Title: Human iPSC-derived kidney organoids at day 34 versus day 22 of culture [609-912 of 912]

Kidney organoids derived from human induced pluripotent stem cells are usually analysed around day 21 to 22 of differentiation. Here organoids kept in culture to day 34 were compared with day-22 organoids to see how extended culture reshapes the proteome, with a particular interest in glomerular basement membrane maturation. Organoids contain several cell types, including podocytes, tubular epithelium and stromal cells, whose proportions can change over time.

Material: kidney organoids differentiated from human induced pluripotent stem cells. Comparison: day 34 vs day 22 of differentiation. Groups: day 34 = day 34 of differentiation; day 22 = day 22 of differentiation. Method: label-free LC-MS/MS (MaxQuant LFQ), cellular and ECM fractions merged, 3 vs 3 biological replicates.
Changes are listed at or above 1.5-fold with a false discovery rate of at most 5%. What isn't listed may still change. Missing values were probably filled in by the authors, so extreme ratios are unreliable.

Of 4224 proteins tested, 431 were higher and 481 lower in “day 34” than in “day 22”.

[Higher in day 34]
symbol	protein name	fold
MCM7	DNA replication licensing factor MCM7	1.7-fold
BLVRB	Flavin reductase (NADPH)	1.7-fold
ARL2BP	ADP-ribosylation factor-like protein 2-binding protein	1.7-fold
ISOC1	Isochorismatase domain-containing protein 1	1.7-fold
TUBB2B	Tubulin beta-2B chain	1.7-fold
SEPTIN2	Septin-2	1.7-fold
AARS1	Alanine--tRNA ligase, cytoplasmic	1.7-fold
TMSB10	Thymosin beta-10	1.7-fold
CRTAP	Cartilage-associated protein	1.7-fold
AK1	Adenylate kinase isoenzyme 1	1.7-fold
MCM4	DNA replication licensing factor MCM4	1.7-fold
SH3BGRL	Adapter SH3BGRL	1.7-fold
UBE2O	(E3-independent) E2 ubiquitin-conjugating enzyme	1.7-fold
CTPS1	CTP synthase 1	1.7-fold
DCTD	Deoxycytidylate deaminase	1.7-fold
MYO1B	Unconventional myosin-Ib	1.7-fold
GDI1	Rab GDP dissociation inhibitor alpha	1.7-fold
PITHD1	PITH domain-containing protein 1	1.7-fold
FKBP1A	Peptidyl-prolyl cis-trans isomerase FKBP1A	1.7-fold
PAFAH1B2	Platelet-activating factor acetylhydrolase IB subunit alpha2	1.7-fold
GDI2	Rab GDP dissociation inhibitor beta	1.7-fold
RBP1	Retinol-binding protein 1	1.7-fold
PDLIM4	PDZ and LIM domain protein 4	1.7-fold
ISYNA1	Inositol-3-phosphate synthase 1	1.7-fold
GAMT	Guanidinoacetate N-methyltransferase	1.7-fold
MAP1LC3B/MAP1LC3B2	Microtubule-associated protein 1 light chain 3 beta	1.7-fold
DSTN	Destrin	1.7-fold
MCM2	DNA replication licensing factor MCM2	1.7-fold
GMDS	GDP-mannose 4,6 dehydratase	1.7-fold
NPM1	Nucleophosmin	1.7-fold
PGM3	Phosphoacetylglucosamine mutase	1.7-fold
PARK7	Parkinson disease protein 7	1.7-fold
BCL10	B-cell lymphoma/leukemia 10	1.7-fold
SRR	Serine racemase	1.7-fold
PGD	6-phosphogluconate dehydrogenase, decarboxylating	1.6-fold
RELA	Transcription factor p65	1.6-fold
SWAP70	Switch-associated protein 70	1.6-fold
IRF2BP2	Interferon regulatory factor 2-binding protein 2	1.6-fold
CAD	Multifunctional protein CAD	1.6-fold
ZYX	Zyxin	1.6-fold
PSMB3	Proteasome subunit beta type-3	1.6-fold
DPYSL3	Dihydropyrimidinase-related protein 3	1.6-fold
DYNLRB1/DYNLRB2	Dynein light chain roadblock-type 1	1.6-fold
SDCBP	Syntenin-1	1.6-fold
UBLCP1	Ubiquitin-like domain-containing CTD phosphatase 1	1.6-fold
CASP6	Caspase-6	1.6-fold
CELF2	CUGBP Elav-like family member 2	1.6-fold
POLD1	DNA polymerase delta catalytic subunit	1.6-fold
MDK	Midkine	1.6-fold
FBLL1	RNA 2'-O-methyltransferase FBLL1	1.6-fold
GCHFR	GTP cyclohydrolase 1 feedback regulatory protein	1.6-fold
RANBP1	Ran-specific GTPase-activating protein	1.6-fold
DCTPP1	dCTP pyrophosphatase 1	1.6-fold
FAM50A	Protein FAM50A	1.6-fold
CHMP5	Charged multivesicular body protein 5	1.6-fold
DFFA	DNA fragmentation factor subunit alpha	1.6-fold
APRT	Adenine phosphoribosyltransferase	1.6-fold
ATG3	Ubiquitin-like-conjugating enzyme ATG3	1.6-fold
CBR3	Carbonyl reductase [NADPH] 3	1.6-fold
AKR1A1	Aldo-keto reductase family 1 member A1	1.6-fold
GSTP1	Glutathione S-transferase P	1.6-fold
MTAP	Purine nucleoside phosphorylase	1.6-fold
NIBAN2	Protein Niban 2	1.6-fold
SMAD4	Mothers against decapentaplegic homolog 4	1.6-fold
EML4	Echinoderm microtubule-associated protein-like 4	1.6-fold
MYH10	Myosin-10	1.6-fold
CDK2	Cyclin-dependent kinase 2	1.6-fold
PPA1	Inorganic pyrophosphatase	1.6-fold
YKT6	Synaptobrevin homolog YKT6	1.6-fold
MCM3	DNA replication licensing factor MCM3	1.6-fold
FUCA1	Tissue alpha-L-fucosidase	1.6-fold
PLCG1	Phosphoinositide phospholipase C	1.6-fold
DYNC1LI2	Cytoplasmic dynein 1 light intermediate chain 2	1.6-fold
TUBB4A	Tubulin beta-4A chain	1.6-fold
PDAP1	28 kDa heat- and acid-stable phosphoprotein	1.6-fold
IPO9	Importin-9	1.6-fold
RPL24	Large ribosomal subunit protein eL24	1.6-fold
SEPHS1	Selenide, water dikinase 1	1.6-fold
GMPPA	Mannose-1-phosphate guanylyltransferase regulatory subunit alpha	1.6-fold
MCM5	DNA replication licensing factor MCM5	1.6-fold
SEPTIN8	Septin-8	1.6-fold
ADSS2	Adenylosuccinate synthetase isozyme 2	1.6-fold
LRP1	Prolow-density lipoprotein receptor-related protein 1	1.6-fold
PDCD5	Programmed cell death protein 5	1.6-fold
WARS1	Tryptophan--tRNA ligase, cytoplasmic	1.6-fold
NAPRT	Nicotinate phosphoribosyltransferase	1.6-fold
DUT	Deoxyuridine 5'-triphosphate nucleotidohydrolase, mitochondrial	1.6-fold
SEPTIN9	Septin-9	1.5-fold
WDR1	WD repeat-containing protein 1	1.5-fold
DDT/DDTL	D-dopachrome decarboxylase	1.5-fold
LMCD1	LIM and cysteine-rich domains protein 1	1.5-fold
HSPH1	Heat shock protein 105 kDa	1.5-fold
NT5C2	Cytosolic purine 5'-nucleotidase	1.5-fold
CASP3	Caspase-3	1.5-fold
ESD	S-formylglutathione hydrolase	1.5-fold
GFUS	GDP-L-fucose synthase	1.5-fold
SEPTIN3	Neuronal-specific septin-3	1.5-fold
CLIP2	CAP-Gly domain-containing linker protein 2	1.5-fold
CPNE1	Copine-1	1.5-fold
MYL6B	Myosin light chain 6B	1.5-fold
GEMIN5	Gem-associated protein 5	1.5-fold
G6PD	Glucose-6-phosphate 1-dehydrogenase	1.5-fold
LSM2	U6 snRNA-associated Sm-like protein LSm2	1.5-fold
LSS	Lanosterol synthase	1.5-fold
VIM	Vimentin	1.5-fold
TWF2	Twinfilin-2	1.5-fold
PFDN2	Prefoldin subunit 2	1.5-fold
LIG1	DNA ligase 1	1.5-fold
SZRD1	SUZ RNA-binding domain-containing	1.5-fold
PAFAH1B3	Platelet-activating factor acetylhydrolase IB subunit alpha1	1.5-fold
MTHFD1	C-1-tetrahydrofolate synthase, cytoplasmic	1.5-fold
PMVK	Phosphomevalonate kinase	1.5-fold
UBQLN2	Ubiquilin-2	1.5-fold
GLMN	Glomulin	1.5-fold
PFN1	Profilin-1	1.5-fold
PDLIM7	PDZ and LIM domain protein 7	1.5-fold
C11orf68	UPF0696 protein C11orf68	1.5-fold
TAX1BP3	Tax1-binding protein 3	1.5-fold
YWHAQ	14-3-3 protein theta	1.5-fold
DCTN4	Dynactin subunit 4	1.5-fold
MSH6	DNA mismatch repair protein Msh6	1.5-fold
IPO7	Importin-7	1.5-fold
ACTR3	Actin-related protein 3	1.5-fold
UBA6	Ubiquitin-like modifier-activating enzyme 6	1.5-fold
ARPC3	Actin-related protein 2/3 complex subunit 3	1.5-fold
PHPT1	14 kDa phosphohistidine phosphatase	1.5-fold
IFT25	Intraflagellar transport protein 25 homolog	1.5-fold

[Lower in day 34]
gene	protein	fold
POGLUT2	Protein O-glucosyltransferase 2	1.8-fold
SLIRP	SRA stem-loop-interacting RNA-binding protein, mitochondrial	1.8-fold
TPP1	Tripeptidyl-peptidase 1	1.8-fold
COX7A2	Cytochrome c oxidase subunit 7A2, mitochondrial	1.8-fold
MRPS18B	Small ribosomal subunit protein mS40	1.8-fold
TOR1AIP1	Torsin-1A-interacting protein 1	1.8-fold
REEP5	Receptor expression-enhancing protein 5	1.7-fold
NDUFA10	NADH dehydrogenase [ubiquinone] 1 alpha subcomplex subunit 10, mitochondrial	1.7-fold
ATP5F1D	ATP synthase F(1) complex subunit delta, mitochondrial	1.7-fold
CD2AP	CD2-associated protein	1.7-fold
GPR89A/GPR89B	Golgi pH regulator A	1.7-fold
MRPL44	Large ribosomal subunit protein mL44	1.7-fold
CERS2	Ceramide synthase 2	1.7-fold
CLPX	ATP-dependent clpX-like chaperone, mitochondrial	1.7-fold
SUCLG2	Succinate--CoA ligase [GDP-forming] subunit beta, mitochondrial	1.7-fold
NEDD4L	E3 ubiquitin-protein ligase NEDD4-like	1.7-fold
TMED4	Transmembrane emp24 domain-containing protein 4	1.7-fold
GPC3	Glypican-3	1.7-fold
MRPL19	Large ribosomal subunit protein bL19m	1.7-fold
CYB5A	Cytochrome b5	1.7-fold
OS9	Protein OS-9	1.7-fold
TM9SF2	Transmembrane 9 superfamily member 2	1.7-fold
SDHB	Succinate dehydrogenase [ubiquinone] iron-sulfur subunit, mitochondrial	1.7-fold
CDK7/DCLK3	Cyclin-dependent kinase 7	1.7-fold
IGF2BP2	Insulin-like growth factor 2 mRNA-binding protein 2	1.7-fold
ECI2	Enoyl-CoA delta isomerase 2	1.7-fold
KTN1	Kinectin	1.7-fold
ACOX1	Peroxisomal acyl-coenzyme A oxidase 1	1.7-fold
MSI2	RNA-binding protein Musashi homolog 2	1.7-fold
AGPS	Alkyldihydroxyacetonephosphate synthase, peroxisomal	1.7-fold
SLC2A1	Solute carrier family 2, facilitated glucose transporter member 1	1.7-fold
TMED5	Transmembrane emp24 domain-containing protein 5	1.7-fold
PCCA	Propionyl-CoA carboxylase alpha chain, mitochondrial	1.7-fold
ERLEC1	Endoplasmic reticulum lectin 1	1.7-fold
SERPINB9	Serpin B9	1.7-fold
ATP5PB	ATP synthase peripheral stalk subunit b, mitochondrial	1.7-fold
BUD31	Protein BUD31 homolog	1.7-fold
H1-0	Histone H1.0	1.7-fold
MIX23	Protein MIX23	1.7-fold
TMEM70	Transmembrane protein 70, mitochondrial	1.7-fold
SORT1	Sortilin	1.7-fold
PPIF	Peptidyl-prolyl cis-trans isomerase F, mitochondrial	1.7-fold
PLOD2	Procollagen-lysine,2-oxoglutarate 5-dioxygenase 2	1.7-fold
CYC1	Cytochrome c1, heme protein, mitochondrial	1.7-fold
KRT18	Keratin, type I cytoskeletal 18	1.7-fold
IGF2BP3	Insulin-like growth factor 2 mRNA-binding protein 3	1.7-fold
RPN2	Dolichyl-diphosphooligosaccharide--protein glycosyltransferase subunit 2	1.7-fold
HSD17B11	Estradiol 17-beta-dehydrogenase 11	1.7-fold
OXA1L	Mitochondrial inner membrane protein OXA1L	1.7-fold
CBR4	3-oxoacyl-[acyl-carrier-protein] reductase	1.7-fold
CTSL	Procathepsin L	1.7-fold
SFXN1	Sideroflexin-1	1.7-fold
IDH3G	Isocitrate dehydrogenase [NAD] subunit gamma, mitochondrial	1.7-fold
DPP4	Dipeptidyl peptidase 4	1.7-fold
ATP5PO	ATP synthase peripheral stalk subunit OSCP, mitochondrial	1.7-fold
PRMT6	Protein arginine N-methyltransferase 6	1.7-fold
VAPA	Vesicle-associated membrane protein-associated protein A	1.7-fold
ACSF2	Medium-chain acyl-CoA ligase ACSF2, mitochondrial	1.7-fold
SLTM	SAFB-like transcription modulator	1.7-fold
TOMM70	Mitochondrial import receptor subunit TOM70	1.7-fold
MIOS	GATOR2 complex protein MIOS	1.7-fold
STX7	Syntaxin-7	1.6-fold
GPHN	Gephyrin	1.6-fold
NDUFV1	NADH dehydrogenase [ubiquinone] flavoprotein 1, mitochondrial	1.6-fold
RFTN1	Raftlin	1.6-fold
ERBB2	Receptor tyrosine-protein kinase erbB-2	1.6-fold
ELMOD2	ELMO domain-containing protein 2	1.6-fold
SIAE	Sialate O-acetylesterase	1.6-fold
NDUFB11	NADH dehydrogenase [ubiquinone] 1 beta subcomplex subunit 11, mitochondrial	1.6-fold
MRPL39	Large ribosomal subunit protein mL39	1.6-fold
SLC27A2	Long-chain fatty acid transport protein 2	1.6-fold
EMILIN3	EMILIN-3	1.6-fold
HSDL1	Inactive hydroxysteroid dehydrogenase-like protein 1	1.6-fold
MFAP1	Microfibrillar-associated protein 1	1.6-fold
BHMT	Betaine--homocysteine S-methyltransferase 1	1.6-fold
NRM	Nurim	1.6-fold
NDUFB3	NADH dehydrogenase [ubiquinone] 1 beta subcomplex subunit 3	1.6-fold
DDRGK1	DDRGK domain-containing protein 1	1.6-fold
SLC25A11	Mitochondrial 2-oxoglutarate/malate carrier protein	1.6-fold
ETFA	Electron transfer flavoprotein subunit alpha, mitochondrial	1.6-fold
MYO6	Unconventional myosin-VI	1.6-fold
DAG1	Dystroglycan 1	1.6-fold
AGTRAP	Type-1 angiotensin II receptor-associated protein	1.6-fold
GADD45GIP1	Large ribosomal subunit protein mL64	1.6-fold
CLPP	ATP-dependent Clp protease proteolytic subunit, mitochondrial	1.6-fold
ETHE1	Persulfide dioxygenase ETHE1, mitochondrial	1.6-fold
UQCRB	Cytochrome b-c1 complex subunit 7	1.6-fold
MECP2	Methyl-CpG-binding protein 2	1.6-fold
RBM3	RNA-binding protein 3	1.6-fold
COX6C	Cytochrome c oxidase subunit 6C	1.6-fold
LACTB2	Endoribonuclease LACTB2	1.6-fold
RHOT1	Mitochondrial Rho GTPase 1	1.6-fold
CKB	Creatine kinase B-type	1.6-fold
HCCS	Holocytochrome c-type synthase	1.6-fold
PSPC1	Paraspeckle component 1	1.6-fold
MGST3	Glutathione S-transferase 3, mitochondrial	1.6-fold
NUP37	Nucleoporin Nup37	1.6-fold
ACIN1	Apoptotic chromatin condensation inducer in the nucleus	1.6-fold
MOV10	Helicase MOV-10	1.6-fold
BCAP31	B-cell receptor-associated protein 31	1.6-fold
YIF1A	Protein YIF1A	1.6-fold
SIRT5	NAD-dependent protein deacylase sirtuin-5, mitochondrial	1.6-fold
OGDH	2-oxoglutarate dehydrogenase complex component E1	1.6-fold
NDUFB7	NADH dehydrogenase [ubiquinone] 1 beta subcomplex subunit 7	1.6-fold
NDUFV2	NADH dehydrogenase [ubiquinone] flavoprotein 2, mitochondrial	1.6-fold
GOLIM4	Golgi integral membrane protein 4	1.6-fold
CLINT1	Clathrin interactor 1	1.6-fold
UFL1	E3 UFM1-protein ligase 1	1.6-fold
SRSF9	Serine/arginine-rich splicing factor 9	1.6-fold
HADHA	Trifunctional enzyme subunit alpha, mitochondrial	1.6-fold
RPTOR	Regulatory-associated protein of mTOR	1.6-fold
PLIN2	Perilipin-2	1.6-fold
CDK5RAP3	CDK5 regulatory subunit-associated protein 3	1.6-fold
NCBP3	Nuclear cap-binding protein subunit 3	1.6-fold
ATP5F1C	ATP synthase F(1) complex subunit gamma, mitochondrial	1.6-fold
MACROH2A1	Core histone macro-H2A.1	1.6-fold
RPS27L	Ribosomal protein eS27-like	1.6-fold
DECR1	2,4-dienoyl-CoA reductase [(3E)-enoyl-CoA-producing], mitochondrial	1.6-fold
FLOT1	Flotillin-1	1.6-fold
HNRNPUL2	Heterogeneous nuclear ribonucleoprotein U-like protein 2	1.6-fold
SNRPD2	Small nuclear ribonucleoprotein Sm D2	1.6-fold
AFG3L2	Mitochondrial inner membrane m-AAA protease component AFG3L2	1.6-fold
NONO	Non-POU domain-containing octamer-binding protein	1.6-fold
TM9SF3	Transmembrane 9 superfamily member 3	1.6-fold
IARS2	Isoleucine--tRNA ligase, mitochondrial	1.6-fold
STOML2	Stomatin-like protein 2, mitochondrial	1.6-fold
CDC73	Parafibromin	1.6-fold
EEA1	Early endosome antigen 1	1.6-fold
PRKCA	Protein kinase C alpha type	1.6-fold
ATP5MG	ATP synthase F(0) complex subunit g, mitochondrial	1.5-fold
MRPL17	Large ribosomal subunit protein bL17m	1.5-fold
SLC25A3	Solute carrier family 25 member 3	1.5-fold
MYH14	Myosin-14	1.5-fold
LMNA	Prelamin-A/C	1.5-fold
PPHLN1	Periphilin-1	1.5-fold
NDUFB9	NADH dehydrogenase [ubiquinone] 1 beta subcomplex subunit 9	1.5-fold
SUCLG1	Succinate--CoA ligase [ADP/GDP-forming] subunit alpha, mitochondrial	1.5-fold
EMC1	ER membrane protein complex subunit 1	1.5-fold
GOPC	Golgi-associated PDZ and coiled-coil motif-containing protein	1.5-fold
DLAT	Dihydrolipoyllysine-residue acetyltransferase component of pyruvate dehydrogenase complex, mitochondrial	1.5-fold
NDUFA12	NADH dehydrogenase [ubiquinone] 1 alpha subcomplex subunit 12	1.5-fold
CYB5R1	NADH-cytochrome b5 reductase 1	1.5-fold
EHD1	EH domain-containing protein 1	1.5-fold
HADHB	Trifunctional enzyme subunit beta, mitochondrial	1.5-fold
STXBP3	Syntaxin-binding protein 3	1.5-fold
NDUFA4	Cytochrome c oxidase subunit NDUFA4	1.5-fold
LAMTOR1	Ragulator complex protein LAMTOR1	1.5-fold
NDUFB4	NADH dehydrogenase [ubiquinone] 1 beta subcomplex subunit 4	1.5-fold
HMGCL	Hydroxymethylglutaryl-CoA lyase, mitochondrial	1.5-fold
RPS20	Small ribosomal subunit protein uS10	1.5-fold
ALDH4A1	Delta-1-pyrroline-5-carboxylate dehydrogenase, mitochondrial	1.5-fold
MTDH	Protein LYRIC	1.5-fold
ATPAF2	ATP synthase mitochondrial F1 complex assembly factor 2	1.5-fold
ANXA4	Annexin A4	1.5-fold
SCAMP1	Secretory carrier-associated membrane protein 1	1.5-fold
CELF1	CUGBP Elav-like family member 1	1.5-fold
H1-10	Histone H1.10	1.5-fold
SMARCA1	SWI/SNF-related matrix-associated actin-dependent regulator of chromatin subfamily A member 1	1.5-fold
CISD2	CDGSH iron-sulfur domain-containing protein 2	1.5-fold
DBT	Lipoamide acyltransferase component of branched-chain alpha-keto acid dehydrogenase complex, mitochondrial	1.5-fold
SLC35A4	SLC35A4 upstream open reading frame protein	1.5-fold
SDHC	Succinate dehydrogenase cytochrome b560 subunit, mitochondrial	1.5-fold
PALM	Paralemmin-1	1.5-fold
NDUFS1	NADH-ubiquinone oxidoreductase 75 kDa subunit, mitochondrial	1.5-fold
PRRC2A	Protein PRRC2A	1.5-fold
NDUFS7	NADH dehydrogenase [ubiquinone] iron-sulfur protein 7, mitochondrial	1.5-fold
F11R	Junctional adhesion molecule A	1.5-fold
RMDN1	Regulator of microtubule dynamics protein 1	1.5-fold
MRPS22	Small ribosomal subunit protein mS22	1.5-fold
ECH1	Delta(3,5)-Delta(2,4)-dienoyl-CoA isomerase, mitochondrial	1.5-fold
EMC3	ER membrane protein complex subunit 3	1.5-fold
COX6B1	Cytochrome c oxidase subunit 6B1	1.5-fold
LAMP1	Lysosome-associated membrane glycoprotein 1	1.5-fold
NDUFS5	NADH dehydrogenase [ubiquinone] iron-sulfur protein 5	1.5-fold
CLDN3	Claudin-3	1.5-fold
LGMN	Legumain	1.5-fold
YTHDC1	YTH domain-containing protein 1	1.5-fold